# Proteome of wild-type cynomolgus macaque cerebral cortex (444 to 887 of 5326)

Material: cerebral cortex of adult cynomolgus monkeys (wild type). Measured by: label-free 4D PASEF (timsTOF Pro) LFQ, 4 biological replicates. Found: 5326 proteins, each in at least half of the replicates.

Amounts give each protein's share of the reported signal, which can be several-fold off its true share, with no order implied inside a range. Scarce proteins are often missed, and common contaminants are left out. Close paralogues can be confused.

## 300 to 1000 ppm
gene,description
A0A2K5ULQ8,Heterogeneous nuclear ribonucleoprotein H1
A0A2K5WMF8,Eukaryotic translation initiation factor 5A
A0A7N9CWT0,Actin-related protein 2/3 complex subunit
A0A7N9DET8,Cytochrome c oxidase subunit
A0A7N9IDL3,U2A/phosphoprotein 32 family A C-terminal domain-containing protein
ACLY,ATP-citrate synthase
ACTR2,Actin related protein 2
ADH5,S-(hydroxymethyl)glutathione dehydrogenase
AK1,Adenylate kinase isoenzyme 1
ALDH5A1,Succinate-semialdehyde dehydrogenase
ALDH6A1,Aldehyde dehydrogenase 6 family member A1
APOE,Apolipoprotein E
ASPA,Aspartoacylase
ATP8,ATP synthase protein 8
BAIAP2,Brain-specific angiogenesis inhibitor 1-associated protein 2
CACYBP,Calcyclin-binding protein
CCT4,T-complex protein 1 subunit delta
CD200,CD200 molecule
CLASP2,Cytoplasmic linker associated protein 2
CNDP2,Carnosine dipeptidase 2
COX5A,"Cytochrome c oxidase subunit 5A, mitochondrial"
COX6B1,Cytochrome c oxidase subunit 6B1
COX6C,Cytochrome c oxidase subunit 6C
DLG2,Discs large MAGUK scaffold protein 2
EEA1,Early endosome antigen 1
EEF1G,Elongation factor 1-gamma
EGM_03978,Ermin
EGM_06767,Choline transporter-like protein
EGM_07828,Phosphatidylinositol-5-phosphate 4-kinase type-2 beta
EGM_08280,Protein disulfide-isomerase
EGM_09690,RRM domain-containing protein
EGM_09816,Ig-like domain-containing protein
EGM_15680,Sidoreflexin
EGM_17963,oxoglutarate dehydrogenase (succinyl-transferring)
EGM_18052,calcium/calmodulin-dependent protein kinase
EGM_18330,"ATP synthase membrane subunit K, mitochondrial"
EGM_19729,Histone H3
EGM_20813,Heterogeneous nuclear ribonucleoprotein D0
EGM_20976,BM88 antigen
FABP3,Fatty acid binding protein 3
FABP7,Fatty acid binding protein 7
FAHD2A,Fumarylacetoacetate hydrolase domain containing 2A
FLOT1,Flotillin
GNB5,G protein subunit beta 5
GSTM2,Glutathione S-transferase Mu 2
HAGH,"Hydroxyacylglutathione hydrolase, mitochondrial"
HNRNPM,Heterogeneous nuclear ribonucleoprotein M
HOMER1,Homer scaffold protein 1
HSD17B10,17-beta hydroxysteroid dehydrogenase 10
I7G4Q2,"Macaca fascicularis brain cDNA clone: QtrA-18223, similar to human tropomyosin 4 (TPM4), mRNA, RefSeq: NM_003290.1"
IDH3B,"Isocitrate dehydrogenase [NAD] subunit beta, mitochondrial"
IDH3G,"Isocitrate dehydrogenase [NAD] subunit gamma, mitochondrial"
ITPR1,"Inositol 1,4,5-trisphosphate receptor"
LANCL2,LanC like 2
LASP1,LIM and SH3 domain protein 1
LETM1,Mitochondrial proton/calcium exchanger protein
LHX6,NADH dehydrogenase [ubiquinone] 1 alpha subcomplex subunit 8
MAGED2,MAGE family member D2
MOBP,"Macaca fascicularis brain cDNA clone: QbsB-10276, similar to human myelin-associated oligodendrocyte basic protein (MOBP), mRNA, RefSeq: NM_182934.1"
MTPN,"Macaca fascicularis brain cDNA clone: QtrA-15978, similar to human myotrophin (MTPN), mRNA, RefSeq: NM_145808.1"
MYO18A,Myosin XVIIIA
NAPA,"Macaca fascicularis brain cDNA clone: QbsB-10961, similar to human N-ethylmaleimide-sensitive factor attachment protein,alpha (NAPA), mRNA, RefSeq: NM_003827.1"
NDUFA10,"NADH dehydrogenase [ubiquinone] 1 alpha subcomplex subunit 10, mitochondrial"
NDUFA4,Cytochrome c oxidase subunit NDUFA4
NDUFA5,NADH dehydrogenase [ubiquinone] 1 alpha subcomplex subunit 5
PCBP1,Poly(rC) binding protein 1
PDXK,Pyridoxal kinase
PHYHIP,Phytanoyl-CoA 2-hydroxylase interacting protein
PHYHIPL,Phytanoyl-CoA 2-hydroxylase interacting protein like
PPP3R1,"Protein phosphatase 3 regulatory subunit B, alpha"
PREP,Prolyl endopeptidase
PRRT2,Proline rich transmembrane protein 2
PSAP,Prosaposin
PSMD2,26S proteasome non-ATPase regulatory subunit 2
PTPA,Serine/threonine-protein phosphatase 2A activator
RAB10,"RAB10, member RAS oncogene family"
REEP5,Receptor expression-enhancing protein
ROCK2,non-specific serine/threonine protein kinase
SARS1,"Serine--tRNA ligase, cytoplasmic"
SKP1,S-phase kinase-associated protein 1
SLC6A1,Transporter
SUCLA2,"Succinate--CoA ligase [ADP-forming] subunit beta, mitochondrial"
TLN1,Talin 1
TUBA4A,Tubulin alpha-4A chain
TXNL1,Thioredoxin like 1
UBE2N,Ubiquitin-conjugating enzyme E2 N
UGP2,UTP--glucose-1-phosphate uridylyltransferase
UQCRH,"Cytochrome b-c1 complex subunit 6, mitochondrial"
VAPB,"Macaca fascicularis brain cDNA clone: QflA-18917, similar to human VAMP (vesicle-associated membrane protein)-associatedprotein B and C (VAPB), mRNA, RefSeq: NM_004738.3"

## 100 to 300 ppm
symbol,protein_name
A0A2K5TL28,Protein kinase domain-containing protein
A0A2K5TNH7,Myosin light chain 6
A0A2K5UZ09,"Macaca fascicularis brain cDNA clone: QbsB-10679, similar to human tumor protein, translationally-controlled 1 (TPT1), mRNA, RefSeq: NM_003295.1"
A0A2K5VC32,NADP-dependent oxidoreductase domain-containing protein
A0A2K5VFN5,Cytosolic fatty-acid binding proteins domain-containing protein
A0A2K5VNF3,Pyruvate kinase
A0A2K5W6A0,Proteasome subunit alpha type
A0A2K5W7F0,"Macaca fascicularis brain cDNA clone: QorA-10120, similar to human vesicle amine transport protein 1 homolog (Tcalifornica) (VAT1), mRNA, RefSeq: NM_006373.2"
A0A2K5WA59,"Macaca fascicularis brain cDNA clone: QtrA-16994, similar to human DnaJ (Hsp40) homolog, subfamily A, member 2 (DNAJA2), mRNA, RefSeq: NM_005880.2"
A0A2K5WAH1,X-ray repair cross complementing 6
A0A2K5WL10,Synaptogyrin
A0A2K5WWT3,"Brain cDNA, clone: QnpA-15907, similar to human non-POU domain containing, octamer-binding (NONO)"
A0A7N9CCK0,"Macaca fascicularis brain cDNA clone: QorA-10044, similar to human HT014 (HT014), mRNA, RefSeq: NM_020362.2"
A0A7N9CD09,"Macaca fascicularis brain cDNA clone: QbsB-10932, similar to human proteasome (prosome, macropain) 26S subunit, ATPase, 5(PSMC5), mRNA, RefSeq: NM_002805.4"
A0A7N9CTB0,Ornithine aminotransferase
A0A7N9CZ28,Tubulin/FtsZ GTPase domain-containing protein
A0A7N9D3F8,"Testis cDNA clone: QtsA-11811, similar to human calcium/calmodulin-dependent protein kinase IV (CAMK4),mRNA, RefSeq: NM_001744.3"
A0A8J8XUL9,"Brain cDNA, clone: QflA-12322, similar to human ganglioside-induced differentiation-associated protein1-like 1 (GDAP1L1)"
A0A8J8YSE0,"Succinate dehydrogenase [ubiquinone] iron-sulfur subunit, mitochondrial"
ABCB8,ATP binding cassette subfamily B member 8
ABI1,Abl interactor 1
ABLIM1,Actin binding LIM protein 1
ABR,Active breakpoint cluster region-related protein
ACADVL,"Very long-chain specific acyl-CoA dehydrogenase, mitochondrial"
ACOT9,Acyl-CoA thioesterase 9
ACTR3,Actin related protein 3
ACYP2,Acylphosphatase
ADAM22,ADAM metallopeptidase domain 22
ADAM23,ADAM metallopeptidase domain 23
AFDN,"Afadin, adherens junction formation factor"
AIFM1,Apoptosis inducing factor mitochondria associated 1
AK5,nucleoside-diphosphate kinase
ANLN,"Anillin, actin binding protein"
ANXA1,Annexin
ANXA7,Annexin A7
AP2S1,AP complex subunit sigma
AP3B2,AP-3 complex subunit beta
AP3D1,AP-3 complex subunit delta
APMAP,Adipocyte plasma membrane-associated protein
APP,Amyloid-beta precursor protein
APPL1,"Adaptor protein, phosphotyrosine interacting with PH domain and leucine zipper 1"
ARHGAP44,Rho GTPase activating protein 44
ARPC4,Actin-related protein 2/3 complex subunit 4
ARPC5L,Actin-related protein 2/3 complex subunit 5
ATP5PF,"ATP synthase peripheral stalk subunit F6, mitochondrial"
ATP6,ATP synthase subunit a
ATP6V0C,V-type proton ATPase proteolipid subunit
ATP6V0D1,V-type proton ATPase subunit
ATP6V1D,V-type proton ATPase subunit D
ATP6V1F,V-type proton ATPase subunit F
ATP8A1,Phospholipid-transporting ATPase
BCAP31,B-cell receptor-associated protein
C11orf58,Small acidic protein
CA2,Carbonic anhydrase
CACNA2D1,Calcium voltage-gated channel auxiliary subunit alpha2delta 1
CAMKK2,Calcium/calmodulin dependent protein kinase kinase 2
CAMSAP2,Calmodulin regulated spectrin associated protein family member 2
CAPN1,Calpain-1 catalytic subunit
CAPZA1,F-actin-capping protein subunit alpha-1
CHCHD3,Coiled-coil-helix-coiled-coil-helix domain containing 3
CHL1,Cell adhesion molecule L1 like
CIAPIN1,Anamorsin
CKAP5,Cytoskeleton associated protein 5
CLIC4,Chloride intracellular channel protein
CLTA,Clathrin light chain
CLTB,Clathrin light chain
CNTN2,Contactin 2
CNTNAP2,Contactin associated protein 2
COMT,Catechol O-methyltransferase
COPS4,COP9 signalosome complex subunit 4
COX2,Cytochrome c oxidase subunit 2
CPNE5,Copine 5
CRIP2,Cysteine rich protein 2
CTBP1,C-terminal binding protein 1
CTSB,Cathepsin B
CTSD,Cathepsin D
CTTN,Cortactin
CYB5R3,NADH-cytochrome b5 reductase 3
CYRIA,CYFIP related Rac1 interactor A
DDX1,ATP-dependent RNA helicase DDX1
DECR1,"2,4-dienoyl-CoA reductase 1"
DLG1,Discs large MAGUK scaffold protein 1
DNAJA1,DnaJ heat shock protein family (Hsp40) member A1
DYNC1I1,Dynein cytoplasmic 1 intermediate chain 1
DYNC1I2,Dynein cytoplasmic 1 intermediate chain 2
DYNLL2,Dynein light chain
DYNLRB1,Dynein light chain roadblock
EGM,"NADH dehydrogenase [ubiquinone] flavoprotein 2, mitochondrial"
EGM_00312,Rap-GAP domain-containing protein
EGM_00624,nucleoside-diphosphate kinase
EGM_00868,Glycogen debranching enzyme
EGM_01194,Brevican core protein
EGM_01378,Bifunctional glutamate/proline--tRNA ligase
EGM_01585,Nucleoprotein TPR
EGM_01605,RNA helicase
EGM_01994,Exportin-2
EGM_02347,Actin-depolymerizing factor
EGM_02361,D-aminoacyl-tRNA deacylase
EGM_02396,Cystatin-3
EGM_02839,SET binding factor 1
EGM_02936,"Solute carrier family 2, facilitated glucose transporter member 3"
EGM_02953,Alpha-2-macroglobulin
EGM_03365,Ras-related protein Rab-5B
EGM_04294,X-ray repair cross-complementing protein 5
EGM_04488,Kinesin-like protein KIF1A
EGM_04595,Rho-related GTP-binding protein RhoB
EGM_05033,"Cytochrome c oxidase subunit 5B, mitochondrial"
EGM_05034,Beta-centractin
EGM_05163,"Aspartate--tRNA ligase, cytoplasmic"
EGM_05252,Ribonuclease inhibitor
EGM_05372,Pyruvate carboxylase
EGM_05494,Guanine nucleotide-binding protein subunit gamma
EGM_05533,DNA damage-binding protein 1
EGM_05654,Met-induced mitochondrial protein
EGM_05676,Rho GTPase-activating protein 1
EGM_06024,"Glucose 1,6-bisphosphate synthase"
EGM_06746,Thioredoxin
EGM_07309,"Complement component 1 Q subcomponent-binding protein, mitochondrial"
EGM_07600,Myosin-Id
EGM_08211,Septin-type G domain-containing protein
EGM_08668,AFG3-like protein 2
EGM_08732,Ubiquitin carboxyl-terminal hydrolase
EGM_08794,Protein S100
EGM_08919,PH domain leucine-rich repeat-containing protein phosphatase 1
EGM_09086,Phosphatidylinositol-4-phosphate 5-kinase type-1 gamma
EGM_09244,Intercellular adhesion molecule 5
EGM_09792,SGNH hydrolase-type esterase domain-containing protein
EGM_09890,Serine/threonine-protein phosphatase
EGM_09956,Ferritin
EGM_09965,SAM domain-containing protein
EGM_09974,Major facilitator superfamily (MFS) profile domain-containing protein
EGM_10154,ENTH domain-containing protein
EGM_10454,SEC7 domain-containing protein
EGM_11976,Synaptic vesicle membrane protein VAT-1-like protein-like protein
EGM_12423,Mitochondrial fission 1 protein
EGM_12972,Sema domain-containing protein
EGM_12975,Exocyst complex component Sec8
EGM_13523,Ribosomal protein
EGM_13910,Nesprin-1
EGM_14199,LIM zinc-binding domain-containing protein
EGM_14401,General vesicular transport factor p115
EGM_14932,Delta-catenin
EGM_15078,Ras-related protein Rab-3
EGM_15211,Proteoglycan link protein
EGM_15357,Long-chain-fatty-acid--CoA ligase
EGM_15382,Non-selective voltage-gated ion channel VDAC1
EGM_15451,Transcriptional activator protein Pur-alpha
EGM_15682,Complexin-2
EGM_15986,Large ribosomal subunit protein uL22
EGM_16300,Synaptic vesicle glycoprotein 2B
EGM_16378,RRM domain-containing protein
EGM_16476,Copine-6
EGM_16843,Activator of Hsp90 ATPase AHSA1-like N-terminal domain-containing protein
EGM_16980,non-specific serine/threonine protein kinase
EGM_17131,Ferritin
EGM_17298,DNA-dependent protein kinase catalytic subunit
EGM_17411,Elongin-C
EGM_17868,Phosphatidylinositol-5-phosphate 4-kinase type-2 alpha
EGM_18088,4a-hydroxytetrahydrobiopterin dehydratase
EGM_18692,ubiquitinyl hydrolase 1
EGM_18695,Peripheral plasma membrane protein CASK
EGM_18699,Amine oxidase
EGM_18808,HECT-type E3 ubiquitin transferase
EGM_18875,Disks large-like protein 3
EGM_18888,UDP-N-acetylglucosamine--peptide N-acetylglucosaminyltransferase 110 kDa subunit
EGM_19474,Dynein light intermediate chain
EGM_19815,AB hydrolase-1 domain-containing protein
EGM_19874,CAP-Gly domain-containing protein
EGM_20137,Valine--tRNA ligase
EGM_20225,NADH dehydrogenase [ubiquinone] 1 alpha subcomplex subunit 12
EGM_20523,NADH dehydrogenase [ubiquinone] 1 alpha subcomplex subunit 7
EGM_20611,"Dihydrolipoyllysine-residue succinyltransferase component of 2-oxoglutarate dehydrogenase complex, mitochondrial"
EGM_20975,Mitochondrial glutamate carrier 1
EGM_21003,Purine nucleoside phosphorylase
ELOB,Elongin B
ENSA,Endosulfine alpha
ERICH3,Glutamate rich 3
ESD,S-formylglutathione hydrolase
ETFA,"Electron transfer flavoprotein subunit alpha, mitochondrial"
ETFB,Electron transfer flavoprotein subunit beta
FAM120A,Family with sequence similarity 120A
FBXO2,F-box protein 2
FKBP4,peptidylprolyl isomerase
FLII,FLII actin remodeling protein
FLNA,Filamin A
FMNL2,Formin like 2
FUNDC2,FUN14 domain containing 2
FUS,FUS RNA binding protein
FXYD6,FXYD domain-containing ion transport regulator 6
G7P857,aldehyde dehydrogenase (NAD(+))
G7P8V6,"Macaca fascicularis brain cDNA clone: QtrA-15949, similar to human RAB11B, member RAS oncogene family (RAB11B), mRNA, RefSeq: NM_004218.1"
G7PA62,peptidylprolyl isomerase
G7PS20,"Macaca fascicularis brain cDNA clone: QflA-22885, similar to human KIAA1045 (KIAA1045), mRNA, RefSeq: XM_048592.4"
G8F3E7,"NADH dehydrogenase [ubiquinone] 1 beta subcomplex subunit 8, mitochondrial"
G8F3I6,EF-hand domain-containing protein
GABARAPL2,GABA type A receptor associated protein like 2
GAS7,Growth arrest specific 7
GDAP1,Ganglioside-induced differentiation-associated protein 1
GIT1,GIT ArfGAP 1
GLOD4,Glyoxalase domain containing 4
GNAQ,G protein subunit alpha q
GNAZ,G protein subunit alpha z
GNB2L1,Small ribosomal subunit protein RACK1
GPD2,"Glycerol-3-phosphate dehydrogenase, mitochondrial"
GPX4,Glutathione peroxidase
GRB2,Growth factor receptor bound protein 2
GRIA2,Glutamate receptor 2
GRK5,G protein-coupled receptor kinase
GSR,Glutathione reductase
GSTT2,glutathione transferase
HACD3,Very-long-chain (3R)-3-hydroxyacyl-CoA dehydratase
HADHA,enoyl-CoA hydratase
HADHB,"Trifunctional enzyme subunit beta, mitochondrial"
HAPLN2,Hyaluronan and proteoglycan link protein 2
HBB,Hemoglobin subunit beta
HEPACAM,Hepatic and glial cell adhesion molecule
HMOX2,Heme oxygenase 2
HNRNPR,Heterogeneous nuclear ribonucleoprotein R
HSD17B12,Very-long-chain 3-oxoacyl-CoA reductase
HSPA4L,Heat shock protein family A (Hsp70) member 4 like
HSPG2,Heparan sulfate proteoglycan 2
HYOU1,Hypoxia up-regulated 1
I7G955,"Brain cDNA, clone: QnpA-10596, similar to human oligodendrocyte myelin glycoprotein (OMG)"
I7GHN9,Glycine--tRNA ligase
I7GMI4,Phosphoserine aminotransferase
IARS2,"Isoleucine--tRNA ligase, mitochondrial"
IDH1,Isocitrate dehydrogenase
ILF3,Interleukin enhancer binding factor 3
IPO5,"Testis cDNA clone: QtsA-11503, similar to human karyopherin (importin) beta 3 (KPNB3)"
ITSN1,Intersectin 1
KCNAB2,Voltage-gated potassium channel subunit beta-2
KIF2A,Kinesin-like protein
KIF5B,Kinesin-like protein
KLC1,Kinesin light chain
KRAS,"KRAS proto-oncogene, GTPase"
KTN1,Kinectin 1
LLGL1,LLGL scribble cell polarity complex component 1
LMNB2,Lamin B2
LRP1,LDL receptor related protein 1
LY6H,Lymphocyte antigen 6 complex locus H protein
MACROH2A1,Core histone macro-H2A
MAP1LC3A,"Macaca fascicularis brain cDNA clone: QflA-18737, similar to human microtubule-associated protein 1 light chain 3 alpha(MAP1LC3A), transcript variant 1, mRNA, RefSeq: NM_032514.2"
MAP4,Microtubule-associated protein
ME3,Malic enzyme
MPRIP,Myosin phosphatase Rho interacting protein
MRPL39,Mitochondrial ribosomal protein L39
MTSS2,MTSS I-BAR domain containing 2
NAP1L4,Nucleosome assembly protein 1 like 4
NARS1,"Asparagine--tRNA ligase, cytoplasmic"
NCALD,Neurocalcin-delta
Ndrg1,Protein NDRG1
NDRG2,Protein NDRG2
NDUFA13,NADH dehydrogenase [ubiquinone] 1 alpha subcomplex subunit 13
NDUFA6,NADH dehydrogenase [ubiquinone] 1 alpha subcomplex subunit 6
NDUFB5,"NADH dehydrogenase [ubiquinone] 1 beta subcomplex subunit 5, mitochondrial"
NDUFB9,NADH dehydrogenase [ubiquinone] 1 beta subcomplex subunit 9
NDUFS6,"NADH dehydrogenase [ubiquinone] iron-sulfur protein 6, mitochondrial"
NDUFS8,"NADH dehydrogenase [ubiquinone] iron-sulfur protein 8, mitochondrial"
NEBL,Nebulette
NEGR1,Neuronal growth regulator 1
NHERF1,Na(+)/H(+) exchange regulatory cofactor NHE-RF1
NIPSNAP1,Nipsnap homolog 1
NIPSNAP2,Nipsnap homolog 2
NME1,Nucleoside diphosphate kinase
NSFL1C,NSFL1 cofactor p47
NTM,Neurotrimin
OLA1,Obg-like ATPase 1
OPALIN,Opalin
OPCML,Opioid-binding protein/cell adhesion molecule-like protein
PABPC1,Polyadenylate-binding protein
PACS1,Phosphofurin acidic cluster sorting protein 1
PAK3,Serine/threonine-protein kinase PAK 3
PALM,Paralemmin
PARP1,Poly [ADP-ribose] polymerase
PDE2A,Phosphodiesterase
PDHX,Dihydrolipoamide acetyltransferase component of pyruvate dehydrogenase complex
PDXP,Galectin
PFN1,Profilin
PGD,"6-phosphogluconate dehydrogenase, decarboxylating"
PHACTR1,Phosphatase and actin regulator
PHGDH,D-3-phosphoglycerate dehydrogenase
PI4KA,1-phosphatidylinositol 4-kinase
PITPNA,Phosphatidylinositol transfer protein alpha
PITPNB,Phosphatidylinositol transfer protein beta
PLS3,Plastin 3
PPFIA2,PTPRF interacting protein alpha 2
PPIB,Peptidyl-prolyl cis-trans isomerase
PPM1A,protein-serine/threonine phosphatase
PPP2R2A,Serine/threonine-protein phosphatase 2A 55 kDa regulatory subunit B alpha isoform
PRKACB,cAMP-dependent protein kinase
PRKCE,Protein kinase C
PRPS1,Ribose-phosphate pyrophosphokinase 1
PRRC2A,Proline rich coiled-coil 2A
PSMA5,Proteasome subunit alpha type
PSMA7,Proteasome subunit alpha type
PSMB5,Proteasome subunit beta
PSMD1,26S proteasome non-ATPase regulatory subunit 1
PTGES3,Prostaglandin E synthase 3
PTPRD,protein-tyrosine-phosphatase
Q4R3X8,"Testis cDNA clone: QtsA-13379, similar to human splicing factor proline/glutamine rich (polypyrimidinetract binding protein associated) (SFPQ)"
RAB1B,Ras-related protein Rab-1B
RAB35,"RAB35, member RAS oncogene family"
RAB7A,"RAB7A, member RAS oncogene family"
RAN,GTP-binding nuclear protein Ran
RAP1A,small monomeric GTPase
RAP1B,Ras-related protein Rap-1b
RDX,Radixin
RGS7,Regulator of G protein signaling 7
RHOG,"Macaca fascicularis brain cDNA clone: QorA-10439, similar to human ras homolog gene family, member G (rho G) (RHOG), mRNA, RefSeq: NM_001665.2"
RPL3,Large ribosomal subunit protein uL3
RPL4,Large ribosomal subunit protein uL4
RPL5,Large ribosomal subunit protein uL18
RPLP2,Large ribosomal subunit protein P2
RPN1,Dolichyl-diphosphooligosaccharide--protein glycosyltransferase subunit 1
RPS20,Small ribosomal subunit protein uS10
RPS3A,Small ribosomal subunit protein eS1
RTCB,RNA-splicing ligase RtcB homolog
RYR2,Ryanodine receptor 2
SAMM50,SAMM50 sorting and assembly machinery component
SCAI,Suppressor of cancer cell invasion
SCAMP1,Secretory carrier-associated membrane protein
SCN2A,Sodium channel protein
SERBP1,"Testis cDNA clone: QtsA-10375, similar to human PAI-1 mRNA-binding protein (PAI-RBP1)"
SFXN3,Sidoreflexin
SGIP1,SH3-containing GRB2-like protein 3-interacting protein 1
SH3GL3,"SH3 domain containing GRB2 like 3, endophilin A3"
SIDT2,Platelet-activating factor acetylhydrolase IB subunit alpha2
SLC12A2,Solute carrier family 12 member 2
SLC25A4,ADP/ATP translocase
SLC25A5,ADP/ATP translocase
SLC4A4,Anion exchange protein
SNX1,Sorting nexin-1
SOGA3,SOGA family member 3
SPARCL1,SPARC-like protein 1
SSBP1,Single stranded DNA binding protein 1
STRAP,Serine/threonine kinase receptor associated protein
SUGT1,"SGT1 homolog, MIS12 kinetochore complex assembly cochaperone"
SYNCRIP,Synaptotagmin binding cytoplasmic RNA interacting protein
SYNPO,Synaptopodin
TARS1,threonine--tRNA ligase
TPM1,Tropomyosin 1
TPPP3,Tubulin polymerization promoting protein family member 3
TRAP1,TNF receptor associated protein 1
TSPAN7,Tetraspanin
TWF2,Twinfilin actin binding protein 2
TXNRD1,thioredoxin-disulfide reductase
TYRO3,receptor protein-tyrosine kinase
UBE2O,Ubiquitin conjugating enzyme E2 O
UBE2V2,Ubiquitin conjugating enzyme E2 V2
VPS26B,"VPS26, retromer complex component B"
WARS1,"Tryptophan--tRNA ligase, cytoplasmic"
WASF1,Wiskott-Aldrich syndrome protein family member
XPO1,Exportin 1
YARS1,Tyrosine--tRNA ligase
ZNF627,Glucosidase 2 subunit beta